**fruB, Multiphosphoryl transfer protein, Escherichia coli [P69811]**

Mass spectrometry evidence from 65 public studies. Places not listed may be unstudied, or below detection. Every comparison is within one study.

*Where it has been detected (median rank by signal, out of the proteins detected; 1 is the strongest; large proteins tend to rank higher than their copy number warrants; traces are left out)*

- cultured cells (Escherichia coli with Eggerthella lenta)	no. 72 of 1300 (1 study)
- cultured cells (Escherichia coli with Escherichia virus T7)	no. 160 of 2700 (1 study)
- adhered cells	no. 420 of 1000 (1 study)
- cultured cells (Escherichia coli with Escherichia phage hildybeyeler)	no. 660 of 2400 (1 study)
- biofilm	no. 620 of 2100 (2 studies, 170 to 1100)
- cultured cells	no. 610 of 1800 (52 studies, middle half 410 to 800)
- cultured cells (Escherichia coli with Piromyces finnis)	no. 1100 of 1600 (1 study)
- SNU-C5 cells (Homo sapiens with Escherichia coli)	no. 5700 of 9100 (1 study)

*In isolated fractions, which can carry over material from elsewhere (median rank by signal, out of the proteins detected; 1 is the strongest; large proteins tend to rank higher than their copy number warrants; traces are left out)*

- cultured cells, membrane vesicles, gradient fraction 4	no. 90 of 2000 (1 study)
- cultured cells, membrane vesicles, gradient fraction 3	no. 86 of 1600 (1 study)
- cultured cells, membrane vesicles, gradient fraction 5	no. 120 of 2000 (1 study)
- cultured cells, membrane vesicles, gradient fraction 2	no. 79 of 760 (1 study)
- cultured cells, membranes	no. 140 of 2000 (1 study)
- cultured cells, membrane vesicles, gradient fraction 6	no. 160 of 2000 (1 study)
- cultured cells, membrane vesicles, gradient fraction 11	no. 160 of 1900 (1 study)
- cultured cells, membrane vesicles, gradient fraction 7	no. 200 of 2000 (1 study)
- cultured cells, membrane vesicles, gradient fraction 8	no. 230 of 2000 (1 study)
- cultured cells, 20S particles	no. 180 of 1100 (1 study)
- cultured cells, Tris/Triton X-100-soluble fraction	no. 180 of 820 (1 study)
- cultured cells, OOPS interphase	no. 290 of 1100 (1 study)
- cultured cells, insoluble fraction	no. 420 of 2000 (2 studies, 300 to 540)

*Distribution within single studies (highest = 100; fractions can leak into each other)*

- fractions of cultured cells: membrane vesicles, gradient fraction 4 100, membrane vesicles, gradient fraction 3 97, membrane vesicles, gradient fraction 5 76, membrane vesicles, gradient fraction 2 76, down to membrane vesicles 40
- fractions of cultured cells: Tris/Triton X-100-soluble fraction 100, Tris-soluble fraction 9, Tris/SDS-soluble fraction 2

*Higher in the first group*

- human serum vs RPMI medium, 2 h [Escherichia coli clinical strain MS14384 cells]: 1.7-fold (n=6)
- nanopillar surface NW-850-5 vs smooth titanium control surface [Escherichia coli K12 cells recovered from titanium discs after 24 h]: 1.7-fold (n=3)
- lon E240K suppressor vs rnpA49 parent, both at 30 C [Escherichia coli K-12 MG1655 cultures]: 1.5-fold (n=2)
- lon E240K suppressor vs rnpA49 parent, both at 40 C [Escherichia coli K-12 MG1655 cultures]: 2-fold (n=2)
- 5x rnpA49 amplification vs rnpA49 parent, both at 30 C [Escherichia coli K-12 MG1655 cultures]: 1.5-fold (n=2)
- 5x rnpA49 amplification vs rnpA49 parent, both at 40 C [Escherichia coli K-12 MG1655 cultures]: 2.3-fold (n=2)
- K4M* strain vs K4e parental strain, during mevalonate production [engineered formatotrophic Escherichia coli K4 strains carrying the mevalonate pathway plasmid]: 1.8-fold (n=4)
- evolved K4Me1 vs K4e parental strain, during mevalonate production [engineered formatotrophic Escherichia coli K4 strains carrying the mevalonate pathway plasmid]: 2.7-fold (n=4)
- EPEC-0 infection (2 h) vs uninfected [human SNU-C5 colorectal cancer cells]: 7.2-fold (n=2)
- EPEC-1 infection (2 h) vs uninfected [human SNU-C5 colorectal cancer cells]: 35-fold (n=2)
- EPEC-2 infection (2 h) vs uninfected [human SNU-C5 colorectal cancer cells]: 28-fold (n=2)
- EPEC-1 TirAA infection (2 h) vs uninfected [human SNU-C5 colorectal cancer cells]: 39-fold (n=2)

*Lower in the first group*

- TMN vs water control [biofilms of Escherichia coli strain Ec223]: 1.8-fold (n=4)
- aerobic vs anaerobic growth, wild type [uropathogenic Escherichia coli CFT073 cells grown in MOPS glucose minimal medium]: 2.6-fold (n=3)
- aerobic vs anaerobic growth, wild type [Escherichia coli K-12 MG1655 cells grown in MOPS glucose minimal medium]: 3.1-fold (n=3)
- exponential phase vs lag phase [Escherichia coli K-12 DH5α cells grown in M9LB medium]: 1.6-fold (n=3)
- early stationary phase vs exponential phase [Escherichia coli K-12 DH5α cells grown in M9LB medium]: 1.6-fold (n=3)
- exponential phase vs lag phase [OOPS interphase (protein-RNA adducts) from UV-cross-linked Escherichia coli K-12 DH5α cells grown in M9LB medium]: 2.3-fold (n=3)
- early stationary phase vs exponential phase [OOPS interphase (protein-RNA adducts) from UV-cross-linked Escherichia coli K-12 DH5α cells grown in M9LB medium]: 1.4-fold (n=3)
- stationary phase (22 h) vs exponential phase (3 h) [Escherichia coli BLR(DE3) cells grown in Luria Bertani broth]: 2.7-fold (n=5)

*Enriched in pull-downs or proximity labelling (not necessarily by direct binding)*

- phosphohistidine analog probe pull-down vs methyl control probe pull-down [photoaffinity probe streptavidin pull-downs from Escherichia coli K-12 lysate]: 2.6-fold (n=3)
- DXPS-ABP 1 adduct pull-down vs biotin control [pull-downs from Escherichia coli MG1655 lysate with immobilized DXPS-ABP 1 adducts]: 4.5-fold (n=3, technical repeats)

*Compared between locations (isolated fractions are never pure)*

- Tris/Triton X-100-soluble fraction vs Tris-soluble fraction [Escherichia coli K-12 MG1655 cells grown in LB to early stationary phase]: 14-fold higher (n=3)
- Tris/SDS-soluble fraction vs Tris-soluble fraction [Escherichia coli K-12 MG1655 cells grown in LB to early stationary phase]: 3.9-fold lower (n=3)